**Heterogeneous nuclear ribonucleoprotein L-like (Hnrnpll) in Rattus norvegicus**

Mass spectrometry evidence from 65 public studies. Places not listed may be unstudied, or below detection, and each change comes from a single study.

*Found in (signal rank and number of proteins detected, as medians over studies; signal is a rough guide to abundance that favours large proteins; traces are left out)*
- thymus	no. 440 of 3800 (1 study)
- heart primordium	no. 930 of 7200 (1 study)
- INS-1 cells	no. 890 of 5000 (1 study)
- INS-1E cells	no. 1000 of 6300 (2 studies, 710 to 1300)
- cortical neurons	no. 750 of 3300 (2 studies, 590 to 910)
- ovary	no. 650 of 2400 (1 study)
- primitive heart tube	no. 1100 of 7100 (1 study)
- R28 cells	no. 890 of 4200 (1 study)
- RCS cells	no. 810 of 3400 (1 study)
- astrocytes	no. 860 of 3700 (1 study)
- cardiomyocyte-neuron co-culture	no. 720 of 2500 (1 study)
- frontal cortex	no. 1200 of 5800 (2 studies, 950 to 1400)
- cerebellum molecular layer	no. 1100 of 5100 (1 study)
- cultured neuronal cells	no. 1200 of 6300 (1 study)
- testis	no. 1100 of 4400 (2 studies, 870 to 1300)
- visual cortex	no. 760 of 1900 (1 study)
- medial amygdala	no. 1200 of 4500 (1 study)
- bone marrow mesenchymal stromal cells	no. 1500 of 7300 (1 study)
- PC12 cells	no. 1100 of 3700 (2 studies, 1000 to 1200)
- oligodendrocyte precursor cells	no. 1100 of 3400 (1 study)
- lung	no. 1700 of 7600 (2 studies, 1600 to 1800)
- NR8383 cells	no. 1700 of 6000 (1 study)
- neurointermediate lobe of pituitary	no. 1900 of 7400 (2 studies, 1800 to 2000)
- cardiomyocytes	no. 1500 of 4200 (2 studies, 1400 to 1600)
- kidney	no. 2000 of 7300 (3 studies, 2000 to 2200)
- atrial cardiomyocytes	no. 1600 of 4400 (1 study)
- spinal cord	no. 2000 of 6700 (2 studies, 1400 to 2600)
- cerebellar white matter	no. 1700 of 4900 (1 study)
- right atrium	no. 1900 of 5700 (1 study)
- left atrium	no. 2000 of 5600 (1 study)
- glomerulus	no. 2200 of 6200 (1 study)
- colon	no. 1200 of 1800 (1 study)
- right ventricle	no. 2100 of 5300 (1 study)
- liver	no. 1800 of 3900 (6 studies, 1300 to 2600)
- brain	no. 1600 of 3300 (5 studies, 950 to 1900)
- left ventricle	no. 2100 of 5400 (1 study)
- hippocampus	no. 2000 of 4600 (8 studies, middle half 1700 to 2200)
- cerebral cortex	no. 1800 of 3900 (1 study)
- submandibular gland	no. 2000 of 4700 (1 study)
- neocortex	no. 1800 of 3300 (1 study)
- kidney tubules	no. 2500 of 5900 (1 study)
- nucleus accumbens	no. 2500 of 5900 (2 studies, 1900 to 3200)
- trigeminal ganglion	no. 2400 of 4800 (1 study)
- medial prefrontal cortex	no. 2300 of 4500 (1 study)
- spermatids	no. 2400 of 4200 (1 study)
- prostate	no. 2300 of 3900 (1 study)
- skeletal muscle	no. 2300 of 3400 (1 study)
- heart	no. 3100 of 6400 (3 studies, 3100 to 3800)
- spermatocytes	no. 2700 of 4300 (1 study)
- Sertoli cells	no. 2800 of 4400 (1 study)

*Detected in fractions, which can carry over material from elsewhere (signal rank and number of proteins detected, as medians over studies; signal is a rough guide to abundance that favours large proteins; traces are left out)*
- INS-1E cells, nucleus	no. 570 of 9300 (1 study)
- INS-1E cells, membranes	no. 1000 of 9300 (1 study)
- frontal cortex, synaptosomes	no. 1700 of 6700 (1 study)
- INS-1E cells, cytoplasm	no. 1900 of 6800 (1 study)

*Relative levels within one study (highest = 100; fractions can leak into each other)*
- testis 100, lung 37, kidney 35, skeletal muscle 24
- fractions of INS-1E cells: nucleus 100, membranes 29, whole 24, cytoplasm 15

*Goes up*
- membrane-enriched fraction of rat L6 myoblast cell line differentiated into myotubes | 1 day of differentiation vs undifferentiated myoblasts | 1.3x (n=3)
- membrane-enriched fraction of rat L6 myoblast cell line differentiated into myotubes | 3 days of differentiation vs undifferentiated myoblasts | 1.9x (n=3)
- membrane-enriched fraction of rat L6 myoblast cell line differentiated into myotubes | 7-day myotubes vs undifferentiated myoblasts | 1.9x (n=3)

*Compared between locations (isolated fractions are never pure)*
- Rattus norvegicus | cardiac fibroblasts vs cardiomyocytes | 1.7x lower (n=3)
- Rattus norvegicus INS-1E cells | cytoplasm vs total lysate | 2.1x lower (n=3)
- Rattus norvegicus INS-1E cells | nucleus vs total lysate | 4x higher (n=3)
- Rattus norvegicus | testis vs kidney | 2.9x higher (n=4)
- Rattus norvegicus | testis vs liver | 2.3x higher (n=3)

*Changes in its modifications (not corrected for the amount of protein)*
- S36 phosphorylation (D4A3E1): differentiated rat L6 myotubes | hyperosmotic stress vs untreated | 2.1x higher (n=3)
- S54 phosphorylation (D4A3E1): rat cardiac cells in an in vitro model of myocardial hypertrophy and fibrosis | myocardial hypertrophy and fibrosis model vs control | 1.8x lower (n=3)